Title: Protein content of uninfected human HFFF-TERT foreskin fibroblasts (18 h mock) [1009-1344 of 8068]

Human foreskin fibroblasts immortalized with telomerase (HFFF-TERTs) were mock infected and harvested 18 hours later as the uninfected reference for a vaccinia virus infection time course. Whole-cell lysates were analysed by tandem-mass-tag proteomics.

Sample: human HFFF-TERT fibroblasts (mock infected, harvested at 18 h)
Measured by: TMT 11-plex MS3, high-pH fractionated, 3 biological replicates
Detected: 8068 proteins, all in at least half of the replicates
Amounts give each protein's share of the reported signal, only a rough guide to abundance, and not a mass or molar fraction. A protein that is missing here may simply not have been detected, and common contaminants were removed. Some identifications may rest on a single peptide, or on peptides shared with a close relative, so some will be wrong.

NAPG [Q99747]: 0.023%; DNAJC7 [Q99615]: 0.023%; SUPT6H [Q7KZ85]: 0.023%; THOC2 [Q8NI27]: 0.023%; USP8 [P40818]: 0.023%; POLDIP3 [Q9BY77]: 0.023%; SMTN [P53814]: 0.023%; DHX29 [Q7Z478]: 0.023%; CCN1 [O00622]: 0.023%; NMT1 [P30419]: 0.023%; DNAJB1 [P25685]: 0.023%; STAU1 [O95793]: 0.023%; STAT3 [P40763]: 0.023%; ZC3H15 [Q8WU90]: 0.023%; OGA [O60502]: 0.023%; ALDH4A1 [P30038]: 0.023%.
HEXB [P07686]: 0.023%; ANKFY1 [Q9P2R3]: 0.023%; RAB11B [Q15907]: 0.023%; ZW10 [O43264]: 0.023%; MICAL1 [Q8TDZ2]: 0.023%; PSMD13 [Q9UNM6]: 0.023%; SUCLG2 [Q96I99]: 0.023%; CCDC47 [Q96A33]: 0.023%; AMPD2 [Q01433]: 0.023%; DNM2 [P50570]: 0.023%; LRPAP1 [P30533]: 0.023%; UNC45A [Q9H3U1]: 0.023%; PPID [Q08752]: 0.023%; RTRAF [Q9Y224]: 0.023%; FLOT1 [O75955]: 0.023%; CAMK2D [Q13557]: 0.023%.
NAV1 [Q8NEY1]: 0.023%; LRRFIP2 [Q9Y608]: 0.023%; NID2 [Q14112]: 0.023%; NBAS [A2RRP1]: 0.023%; MICAL3 [Q7RTP6]: 0.023%; CUL2 [Q13617]: 0.023%; ECI2 [O75521]: 0.023%; RPS21 [P63220]: 0.023%; HPCAL1 [P37235]: 0.023%; HLA-A [P04439]: 0.023%; CUL5 [Q93034]: 0.023%; PFAS [O15067]: 0.023%; ANKLE2 [Q86XL3]: 0.023%; MAT2A [P31153]: 0.023%; RAPH1 [Q70E73]: 0.023%; NOLC1 [Q14978]: 0.023%.
USP15 [Q9Y4E8]: 0.023%; NIPBL [Q6KC79]: 0.023%; CDV3 [Q9UKY7]: 0.023%; CC2D1A [Q6P1N0]: 0.023%; DKC1 [O60832]: 0.023%; FKBP7 [Q9Y680]: 0.023%; PRPF19 [Q9UMS4]: 0.023%; PACSIN2 [Q9UNF0]: 0.023%; RCN2 [Q14257]: 0.022%; AP2A2 [O94973]: 0.022%; CIT [O14578]: 0.022%; PARVA [Q9NVD7]: 0.022%; CLASP2 [O75122]: 0.022%; AGPS [O00116]: 0.022%; EDC4 [Q6P2E9]: 0.022%; ADRM1 [Q16186]: 0.022%.
SH3BP4 [Q9P0V3]: 0.022%; SMS [P52788]: 0.022%; EMC1 [Q8N766]: 0.022%; PML [P29590]: 0.022%; API5 [Q9BZZ5]: 0.022%; VPS4B [O75351]: 0.022%; ME1 [P48163]: 0.022%; SOD1 [P00441]: 0.022%; BPTF [Q12830]: 0.022%; CAPG [P40121]: 0.022%; EPPK1 [P58107]: 0.022%; PRRC1 [Q96M27]: 0.022%; NOTCH2 [Q04721]: 0.022%; ARHGAP18 [Q8N392]: 0.022%; EXOC7 [Q9UPT5]: 0.022%; PLCB3 [Q01970]: 0.022%.
DYNC1LI2 [O43237]: 0.022%; RPL28 [P46779]: 0.022%; REXO2 [Q9Y3B8]: 0.022%; UTP14A [Q9BVJ6]: 0.022%; RPS14 [P62263]: 0.022%; PUM1 [Q14671]: 0.022%; HMGB3 [O15347]: 0.022%; PSMB5 [P28074]: 0.022%; RFTN1 [Q14699]: 0.022%; TARDBP [Q13148]: 0.022%; PEBP1 [P30086]: 0.022%; HSDL2 [Q6YN16]: 0.022%; SQOR [Q9Y6N5]: 0.022%; XRN1 [Q8IZH2]: 0.022%; GNAI2 [P04899]: 0.022%; DOCK1 [Q14185]: 0.022%.
GSR [P00390]: 0.022%; PSMD4 [P55036]: 0.022%; EIF4A3 [P38919]: 0.022%; DEK [P35659]: 0.022%; INPPL1 [O15357]: 0.022%; TRAP1 [Q12931]: 0.022%; TCEAL3 [Q969E4]: 0.022%; PTBP1 [P26599]: 0.022%; NDC80 [O14777]: 0.022%; SNX1 [Q13596]: 0.022%; PCM1 [Q15154]: 0.022%; LIG3 [P49916]: 0.022%; PDAP1 [Q13442]: 0.022%; PRKAA1 [Q13131]: 0.022%; MCTS1 [Q9ULC4]: 0.022%; NOP2 [P46087]: 0.022%.
ADD3 [Q9UEY8]: 0.021%; RPS24 [P62847]: 0.021%; UQCRC2 [P22695]: 0.021%; ANKHD1 [Q8IWZ3]: 0.021%; NDUFS1 [P28331]: 0.021%; CHORDC1 [Q9UHD1]: 0.021%; CLINT1 [Q14677]: 0.021%; TRIP6 [Q15654]: 0.021%; ARFGEF1 [Q9Y6D6]: 0.021%; LARP7 [Q4G0J3]: 0.021%; AFG2A [Q8NB90]: 0.021%; RHOC [P08134]: 0.021%; S100A4 [P26447]: 0.021%; RAD23B [P54727]: 0.021%; PBRM1 [Q86U86]: 0.021%; S100A10 [P60903]: 0.021%.
HOOK3 [Q86VS8]: 0.021%; PRDX4 [Q13162]: 0.021%; ADNP [Q9H2P0]: 0.021%; GTPBP4 [Q9BZE4]: 0.021%; PPP5C [P53041]: 0.021%; CORO1B [Q9BR76]: 0.021%; SUCLG1 [P53597]: 0.021%; BIN1 [O00499]: 0.021%; PHLDB2 [Q86SQ0]: 0.021%; AFDN [P55196]: 0.021%; TBCA [O75347]: 0.021%; ITGA5 [P08648]: 0.021%; TCEA1 [P23193]: 0.021%; RRP12 [Q5JTH9]: 0.021%; MYDGF [Q969H8]: 0.021%; CTSA [P10619]: 0.021%.
APEH [P13798]: 0.021%; RNF40 [O75150]: 0.021%; CBR3 [O75828]: 0.021%; NFXL1 [Q6ZNB6]: 0.021%; RPS20 [P60866]: 0.021%; GOT1 [P17174]: 0.021%; SCYL1 [Q96KG9]: 0.021%; NEDD8 [Q15843]: 0.021%; CD109 [Q6YHK3]: 0.021%; NAP1L4 [Q99733]: 0.021%; LIMCH1 [Q9UPQ0]: 0.021%; FNDC3A [Q9Y2H6]: 0.021%; ACOT9 [Q9Y305]: 0.021%; RPL15 [P61313]: 0.021%; KANK2 [Q63ZY3]: 0.021%; PCNT [O95613]: 0.021%.
UBE2V1 [Q13404]: 0.021%; ITGA4 [P13612]: 0.021%; AFG3L2 [Q9Y4W6]: 0.021%; EHD3 [Q9NZN3]: 0.021%; SF1 [Q15637]: 0.021%; SBDS [Q9Y3A5]: 0.021%; OPA1 [O60313]: 0.021%; SUN2 [Q9UH99]: 0.021%; LGALS3 [P17931]: 0.021%; AIFM1 [O95831]: 0.021%; ERAP1 [Q9NZ08]: 0.021%; PSMA3 [P25788]: 0.021%; NUP54 [Q7Z3B4]: 0.021%; LRRC47 [Q8N1G4]: 0.021%; USP10 [Q14694]: 0.02%; CAP2 [P40123]: 0.02%.
CDH11 [P55287]: 0.02%; GET3 [O43681]: 0.02%; TBL2 [Q9Y4P3]: 0.02%; PSMB1 [P20618]: 0.02%; ZC3H18 [Q86VM9]: 0.02%; SPTLC1 [O15269]: 0.02%; SPEN [Q96T58]: 0.02%; RPL14 [P50914]: 0.02%; RPL19 [P84098]: 0.02%; IK [Q13123]: 0.02%; NUP205 [Q92621]: 0.02%; CAPZA2 [P47755]: 0.02%; RBM10 [P98175]: 0.02%; MAD1L1 [Q9Y6D9]: 0.02%; BUB3 [O43684]: 0.02%; COX4I1 [P13073]: 0.02%.
H2AC18 [Q6FI13]: 0.02%; XPO5 [Q9HAV4]: 0.02%; VPS26A [O75436]: 0.02%; ACSL4 [O60488]: 0.02%; TJP2 [Q9UDY2]: 0.02%; ADD1 [P35611]: 0.02%; ERP44 [Q9BS26]: 0.02%; COMT [P21964]: 0.02%; GNB2 [P62879]: 0.02%; PKN2 [Q16513]: 0.02%; EFL1 [Q7Z2Z2]: 0.02%; RBM3 [P98179]: 0.02%; SLC25A4 [P12235]: 0.02%; THOP1 [P52888]: 0.02%; MYL6B [P14649]: 0.02%; PARP14 [Q460N5]: 0.02%.
CLTB [P09497]: 0.02%; ATP5PB [P24539]: 0.02%; APEX1 [P27695]: 0.02%; RRS1 [Q15050]: 0.02%; GLO1 [Q04760]: 0.02%; SARNP [P82979]: 0.02%; ETFB [P38117]: 0.02%; WDR11 [Q9BZH6]: 0.02%; SNX3 [O60493]: 0.02%; ARFGAP3 [Q9NP61]: 0.02%; CPNE3 [O75131]: 0.02%; SNTB1 [Q13884]: 0.02%; VDAC3 [Q9Y277]: 0.02%; DCTN2 [Q13561]: 0.02%; COL14A1 [Q05707]: 0.02%; ARHGEF12 [Q9NZN5]: 0.02%.
LUC7L3 [O95232]: 0.02%; RPAP3 [Q9H6T3]: 0.02%; KIF11 [P52732]: 0.02%; FAM114A2 [Q9NRY5]: 0.02%; MTCL1 [Q9Y4B5]: 0.02%; RAB5C [P51148]: 0.02%; AIMP2 [Q13155]: 0.02%; FEN1 [P39748]: 0.02%; CARMIL1 [Q5VZK9]: 0.02%; EHBP1L1 [Q8N3D4]: 0.02%; TMED9 [Q9BVK6]: 0.02%; RPS4Y1 [P22090]: 0.02%; PRDX3 [P30048]: 0.02%; TBCE [Q15813]: 0.02%; THBS2 [P35442]: 0.02%; PTPN12 [Q05209]: 0.02%.
RPL29 [P47914]: 0.02%; CD2AP [Q9Y5K6]: 0.02%; GSS [P48637]: 0.02%; SNRPA [P09012]: 0.02%; HDAC2 [Q92769]: 0.02%; LTN1 [O94822]: 0.02%; STK39 [Q9UEW8]: 0.02%; LETM1 [O95202]: 0.02%; SLC25A5 [P05141]: 0.02%; RFC1 [P35251]: 0.02%; PLXNA1 [Q9UIW2]: 0.02%; AP1B1 [Q10567]: 0.02%; DERA [Q9Y315]: 0.02%; CPT1A [P50416]: 0.02%; CTCF [P49711]: 0.02%; WDHD1 [O75717]: 0.019%.
UAP1 [Q16222]: 0.019%; ACADM [P11310]: 0.019%; GOLGA5 [Q8TBA6]: 0.019%; TRIP10 [Q15642]: 0.019%; ADAM9 [Q13443]: 0.019%; DIS3 [Q9Y2L1]: 0.019%; MAP2K2 [P36507]: 0.019%; BCAT1 [P54687]: 0.019%; VAPB [O95292]: 0.019%; PPP1R10 [Q96QC0]: 0.019%; G3BP2 [Q9UN86]: 0.019%; PTGS1 [P23219]: 0.019%; XPOT [O43592]: 0.019%; SNTB2 [Q13425]: 0.019%; DLST [P36957]: 0.019%; SRSF4 [Q08170]: 0.019%.
PRPF40A [O75400]: 0.019%; ARHGEF1 [Q92888]: 0.019%; GOLIM4 [O00461]: 0.019%; FXR2 [P51116]: 0.019%; APMAP [Q9HDC9]: 0.019%; TIMM44 [O43615]: 0.019%; OTUB1 [Q96FW1]: 0.019%; GRIPAP1 [Q4V328]: 0.019%; ACAP2 [Q15057]: 0.019%; ZC3H7B [Q9UGR2]: 0.019%; SAFB2 [Q14151]: 0.019%; NEK7 [Q8TDX7]: 0.019%; STMN1 [P16949]: 0.019%; LEMD3 [Q9Y2U8]: 0.019%; ANP32B [Q92688]: 0.019%; UBXN4 [Q92575]: 0.019%.
KIFBP [Q96EK5]: 0.019%; EIF4H [Q15056]: 0.019%; CYB5R3 [P00387]: 0.019%; PRPF4 [O43172]: 0.019%; CNP [P09543]: 0.019%; PRKCD [Q05655]: 0.019%; ELP1 [O95163]: 0.019%; RANBP1 [P43487]: 0.019%; TMED2 [Q15363]: 0.019%; RPL26 [P61254]: 0.019%; NACA [E9PAV3]: 0.019%; PHPT1 [Q9NRX4]: 0.019%; CEBPZ [Q03701]: 0.019%; TES [Q9UGI8]: 0.019%; TUBB1 [Q9H4B7]: 0.019%; KIF5A [Q12840]: 0.019%.
PTMA [P06454]: 0.019%; PSIP1 [O75475]: 0.019%; SRRM1 [Q8IYB3]: 0.019%; ACAN [P16112]: 0.019%; UHRF1 [Q96T88]: 0.019%; CHCHD3 [Q9NX63]: 0.019%; EXOC2 [Q96KP1]: 0.019%; FARP1 [Q9Y4F1]: 0.019%; KNTC1 [P50748]: 0.019%; TUBA3E [Q6PEY2]: 0.019%; STOM [P27105]: 0.019%; PSMD14 [O00487]: 0.019%; ECHS1 [P30084]: 0.019%; RUFY1 [Q96T51]: 0.019%; RBM39 [Q14498]: 0.019%; CHMP2A [O43633]: 0.019%.
CDKN2AIP [Q9NXV6]: 0.019%; YKT6 [O15498]: 0.019%; RACGAP1 [Q9H0H5]: 0.019%; KIF23 [Q02241]: 0.019%; CACNA2D1 [P54289]: 0.019%; STAG2 [Q8N3U4]: 0.019%; NCAPH [Q15003]: 0.019%; ANO10 [Q9NW15]: 0.019%; BICD2 [Q8TD16]: 0.019%; ARHGEF10 [O15013]: 0.019%; ESYT2 [A0FGR8]: 0.019%; NUP188 [Q5SRE5]: 0.019%; SCAF4 [O95104]: 0.019%; SCAF11 [Q99590]: 0.019%; LAMA4 [Q16363]: 0.019%; EXOC4 [Q96A65]: 0.019%.